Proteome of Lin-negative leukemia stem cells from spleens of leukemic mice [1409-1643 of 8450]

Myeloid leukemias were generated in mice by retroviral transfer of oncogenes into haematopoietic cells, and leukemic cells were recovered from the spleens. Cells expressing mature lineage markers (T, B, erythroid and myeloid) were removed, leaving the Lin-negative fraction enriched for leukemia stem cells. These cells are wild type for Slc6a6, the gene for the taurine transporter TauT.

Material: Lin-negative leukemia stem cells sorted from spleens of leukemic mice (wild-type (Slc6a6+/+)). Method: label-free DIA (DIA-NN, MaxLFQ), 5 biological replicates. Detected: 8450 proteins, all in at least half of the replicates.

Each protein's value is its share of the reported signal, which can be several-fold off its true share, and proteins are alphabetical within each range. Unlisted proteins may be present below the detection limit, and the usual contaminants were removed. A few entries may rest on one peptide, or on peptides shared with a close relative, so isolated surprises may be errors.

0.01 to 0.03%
Aaas (Aladin)
Acadvl (Very long-chain specific acyl-CoA dehydrogenase, mitochondrial)
Acss2 (Acetyl-coenzyme A synthetase, cytoplasmic)
Actr1a (Alpha-centractin)
Adgrg1 (Adhesion G-protein coupled receptor G1)
Adprh (ADP-ribosylhydrolase ARH1)
Aip (AH receptor-interacting protein)
Akr1c18 (Aldo-keto reductase family 1 member C18)
Ap1g1 (AP-1 complex subunit gamma-1)
Apeh (Acylamino-acid-releasing enzyme)
Aqr (RNA helicase aquarius)
Arhgap1 (Rho GTPase-activating protein 1)
Arhgef1 (Rho guanine nucleotide exchange factor 1)
Arid1a (AT-rich interactive domain-containing protein 1A)
Arih1 (E3 ubiquitin-protein ligase ARIH1)
Arpp19 (cAMP-regulated phosphoprotein 19)
Arsb (Arylsulfatase B)
Asf1a (Histone chaperone ASF1A)
Asl (Argininosuccinate lyase)
Atad3a (ATPase family AAA domain-containing protein 3A)
Atp1b3 (Sodium/potassium-transporting ATPase subunit beta-3)
Atp5mk (ATP synthase F(0) complex subunit k, mitochondrial)
Atxn10 (Ataxin-10)
Bag1 (BAG family molecular chaperone regulator 1)
Bag6 (Large proline-rich protein BAG6)
Bax (Apoptosis regulator BAX)
Bdh1 (D-beta-hydroxybutyrate dehydrogenase, mitochondrial)
Blvra (Biliverdin reductase A)
Cab39 (Calcium-binding protein 39)
Capn1 (Calpain-1 catalytic subunit)
Ccdc25 (Coiled-coil domain-containing protein 25)
Ccdc47 (PAT complex subunit CCDC47)
Cdk6 (Cyclin-dependent kinase 6)
Cebpz (CCAAT/enhancer-binding protein zeta)
Cetn2 (Centrin-2)
Cggbp1 (CGG triplet repeat-binding protein 1)
Chil3 (Chitinase-like protein 3)
Chmp5 (Charged multivesicular body protein 5)
Ciapin1 (Anamorsin)
Cnot1 (CCR4-NOT transcription complex subunit 1)
Cops7a (COP9 signalosome complex subunit 7a)
Cpne2 (Copine-2)
Cpsf2 (Cleavage and polyadenylation specificity factor subunit 2)
Cpsf3 (Cleavage and polyadenylation specificity factor subunit 3)
Crisp1 (Cysteine-rich secretory protein 1)
Cstf3 (Cleavage stimulation factor subunit 3)
Ctsb (Cathepsin B)
Cul1 (Cullin-1)
Cwc15 (Spliceosome-associated protein CWC15 homolog)
Dbi (Acyl-CoA-binding protein)
Ddx47 (Probable ATP-dependent RNA helicase DDX47)
Dnajb11 (DnaJ homolog subfamily B member 11)
Dnajc9 (DnaJ homolog subfamily C member 9)
Dnm2 (Dynamin-2)
Dpysl2 (Dihydropyrimidinase-related protein 2)
Dst (Dystonin)
Ecpas (Proteasome adapter and scaffold protein ECM29)
Eefsec (Selenocysteine-specific elongation factor)
Ehd4 (EH domain-containing protein 4)
Eif2b1 (Translation initiation factor eIF2B subunit alpha)
Elp3 (Elongator complex protein 3)
Emc7 (Endoplasmic reticulum membrane protein complex subunit 7)
Emg1 (Ribosomal RNA small subunit methyltransferase NEP1)
Erg (Transcriptional regulator ERG)
Ergic1 (Endoplasmic reticulum-Golgi intermediate compartment protein 1)
Exosc10 (Exosome complex component 10)
Exosc3 (Exosome complex component RRP40)
Exosc5 (Exosome complex component RRP46)
Exosc8 (Exosome complex component RRP43)
Exosc9 (Exosome complex component RRP45)
Fam107b (Protein FAM107B)
Far1 (Fatty acyl-CoA reductase 1)
Fgg (Fibrinogen gamma chain)
Fis1 (Mitochondrial fission 1 protein)
Fkbp11 (Peptidyl-prolyl cis-trans isomerase FKBP11)
Flnb (Filamin-B)
Frg1 (Protein FRG1)
Fubp3 (Far upstream element (FUSE)-binding protein 3)
G3bp2 (Ras GTPase-activating protein-binding protein 2)
Gatad2a (Transcriptional repressor p66 alpha)
Ghitm (Growth hormone-inducible transmembrane protein)
Glyr1 (Cytokine-like nuclear factor N-PAC)
Gmfg (Glia maturation factor gamma)
Gnai3 (Guanine nucleotide-binding protein G(i) subunit alpha-3)
Gnl2 (Nucleolar GTP-binding protein 2)
Gpd1l (Glycerol-3-phosphate dehydrogenase 1-like protein)
Gphn (Gephyrin)
Gps1 (COP9 signalosome complex subunit 1)
Grhpr (Glyoxylate reductase/hydroxypyruvate reductase)
Gsr (Glutathione reductase, mitochondrial)
Gtf2f2 (General transcription factor IIF subunit 2)
H2-K1 (H-2 class I histocompatibility antigen, K-B alpha chain)
Hdac2 (Histone deacetylase 2)
Hdlbp (Vigilin)
Hemgn (Hemogen)
Hibch (3-hydroxyisobutyryl-CoA hydrolase, mitochondrial)
Hmgcl (Hydroxymethylglutaryl-CoA lyase, mitochondrial)
Hpf1 (Histone PARylation factor 1)
Ikzf1 (DNA-binding protein Ikaros)
Il2ra (Interleukin-2 receptor subunit alpha)
Ilk (Scaffold protein ILK)
Ints11 (Integrator complex subunit 11)
Irf2bp2 (Interferon regulatory factor 2-binding protein 2)
Itga2b (Integrin alpha-IIb)
Kcnab2 (Voltage-gated potassium channel subunit beta-2)
Kctd9 (BTB/POZ domain-containing protein KCTD9)
Larp4 (La-related protein 4)
Larp4b (La-related protein 4B)
Lct (Lactase)
Ldah (Lipid droplet-associated hydrolase)
Llph (Protein LLP homolog)
Lsm14b (Protein LSM14 homolog B)
Lyrm4 (LYR motif-containing protein 4)
Maoa (Amine oxidase [flavin-containing] A)
Map2k3 (Dual specificity mitogen-activated protein kinase kinase 3)
Mapk14 (Mitogen-activated protein kinase 14)
Mat2b (Methionine adenosyltransferase 2 subunit beta)
Memo1 (Protein MEMO1)
Mix23 (Protein MIX23)
Mrpl14 (Large ribosomal subunit protein uL14m)
Mrpl24 (Large ribosomal subunit protein uL24m)
Mrpl45 (Large ribosomal subunit protein mL45)
Mrps23 (Small ribosomal subunit protein mS23)
Mtch2 (Mitochondrial carrier homolog 2)
Mtx1 (Metaxin-1)
Mydgf (Myeloid-derived growth factor)
Myo9b (Unconventional myosin-IXb)
Nabp2 (SOSS complex subunit B1)
Ncoa5 (Nuclear receptor coactivator 5)
Ndufa12 (NADH dehydrogenase [ubiquinone] 1 alpha subcomplex subunit 12)
Ndufa5 (NADH dehydrogenase [ubiquinone] 1 alpha subcomplex subunit 5)
Ndufa7 (NADH dehydrogenase [ubiquinone] 1 alpha subcomplex subunit 7)
Nfs1 (Cysteine desulfurase)
Nfu1 (NFU1 iron-sulfur cluster scaffold homolog, mitochondrial)
Ngp (Neutrophilic granule protein)
Nmd3 (60S ribosomal export protein NMD3)
Noc2l (Nucleolar complex protein 2 homolog)
Noc3l (Nucleolar complex protein 3 homolog)
Noc4l (Nucleolar complex protein 4 homolog)
Nomo1 (BOS complex subunit NOMO1)
Nop14 (Nucleolar protein 14)
Nrdc (Nardilysin)
Nt5c2 (Cytosolic purine 5'-nucleotidase)
Nup35 (Nucleoporin NUP35)
Nup37 (Nucleoporin Nup37)
Ogfr (Opioid growth factor receptor)
Pacsin2 (Protein kinase C and casein kinase substrate in neurons protein 2)
Pcmt1 (Protein-L-isoaspartate(D-aspartate) O-methyltransferase)
Pcyt1a (Choline-phosphate cytidylyltransferase A)
Pecr (Peroxisomal trans-2-enoyl-CoA reductase)
Pelp1 (Proline-, glutamic acid- and leucine-rich protein 1)
Pgm1 (Phosphoglucomutase-1)
Pin1 (Peptidyl-prolyl cis-trans isomerase NIMA-interacting 1)
Pin4 (Peptidyl-prolyl cis-trans isomerase NIMA-interacting 4)
Pkn1 (Serine/threonine-protein kinase N1)
Polr2b (DNA-directed RNA polymerase II subunit RPB2)
Ppp1r21 (Protein phosphatase 1 regulatory subunit 21)
Prdx4 (Peroxiredoxin-4)
Prim2 (DNA primase large subunit)
Prkag1 (5'-AMP-activated protein kinase subunit gamma-1)
Prkcd (Protein kinase C delta type)
Prp4k (Serine/threonine-protein kinase PRP4 homolog)
Psmb9 (Proteasome subunit beta type-9)
Pum1 (Pumilio homolog 1)
Pwp2 (Periodic tryptophan protein 2 homolog)
Rae1 (mRNA export factor)
Ranbp3 (Ran-binding protein 3)
Rbm10 (RNA-binding protein 10)
Rbm28 (RNA-binding protein 28)
Rbm7 (RNA-binding protein 7)
Reps1 (RalBP1-associated Eps domain-containing protein 1)
Rfc1 (Replication factor C subunit 1)
Rnaseh2c (Ribonuclease H2 subunit C)
Rpp30 (Ribonuclease P protein subunit p30)
Rps6ka1 (Ribosomal protein S6 kinase alpha-1)
Scaf8 (SR-related and CTD-associated factor 8)
Sec11c (Signal peptidase complex catalytic subunit SEC11C)
Selenoh (Selenoprotein H)
Serpina1b (Alpha-1-antitrypsin 1-2)
Sf3b4 (Splicing factor 3B subunit 4)
Sgta (Small glutamine-rich tetratricopeptide repeat-containing protein alpha)
Slc1a5 (Neutral amino acid transporter B(0))
Slc25a1 (Tricarboxylate transport protein, mitochondrial)
Slc39a8 (Metal cation symporter ZIP8)
Slc44a2 (Choline transporter-like protein 2)
Smap2 (Stromal membrane-associated protein 2)
Smarcd2 (SWI/SNF-related matrix-associated actin-dependent regulator of chromatin subfamily D member 2)
Smarce1 (SWI/SNF-related matrix-associated actin-dependent regulator of chromatin subfamily E member 1)
Smc2 (Structural maintenance of chromosomes protein 2)
Snap23 (Synaptosomal-associated protein 23)
Son (Protein SON)
Srp54 (Signal recognition particle subunit SRP54)
Srp68 (Signal recognition particle subunit SRP68)
Srpra (Signal recognition particle receptor subunit alpha)
Ssr3 (Translocon-associated protein subunit gamma)
Ssr4 (Translocon-associated protein subunit delta)
Stag2 (Cohesin subunit SA-2)
Stat5a (Signal transducer and activator of transcription 5A)
Steap3 (Metalloreductase STEAP3)
Sugt1 (Protein SGT1 homolog)
Taf15 (TAF15 RNA polymerase II, TATA box binding protein (TBP)-associated factor)
Tbcb (Tubulin-folding cofactor B)
Thoc1 (THO complex subunit 1)
Tial1 (Nucleolysin TIAR)
Timm44 (Mitochondrial import inner membrane translocase subunit TIM44)
Tm9sf2 (Transmembrane 9 superfamily member 2)
Tm9sf3 (Transmembrane 9 superfamily member 3)
Tmod3 (Tropomodulin-3)
Tnfaip8l1 (Tumor necrosis factor alpha-induced protein 8-like protein 1)
Tor1aip1 (Torsin-1A-interacting protein 1)
Tsr2 (Pre-rRNA-processing protein TSR2 homolog)
Twf2 (Twinfilin-2)
Ubap2l (Ubiquitin-associated protein 2-like)
Ubxn1 (UBX domain-containing protein 1)
Uck1 (Uridine-cytidine kinase 1)
Usp10 (Ubiquitin carboxyl-terminal hydrolase 10)
Usp15 (Ubiquitin carboxyl-terminal hydrolase 15)
Usp24 (Ubiquitin carboxyl-terminal hydrolase 24)
Usp39 (Ubiquitin carboxyl-terminal hydrolase 39)
Utp15 (U3 small nucleolar RNA-associated protein 15 homolog)
Utp4 (U3 small nucleolar RNA-associated protein 4 homolog)
Vav1 (Proto-oncogene vav)
Vps25 (Vacuolar protein-sorting-associated protein 25)
Vps26a (Vacuolar protein sorting-associated protein 26A)
Vta1 (Vacuolar protein sorting-associated protein VTA1 homolog)
Wbp11 (WW domain-binding protein 11)
Wdhd1 (WD repeat and HMG-box DNA-binding protein 1)
Wdr46 (WD repeat-containing protein 46)
Wdr5 (WD repeat-containing protein 5)
Xpo4 (Exportin-4)
Xpot (Exportin-T)
Ythdf2 (YTH domain-containing family protein 2)
Zbtb1 (Zinc finger and BTB domain-containing protein 1)
Znf511 (Zinc finger protein 511)
Znf706 (Zinc finger protein 706)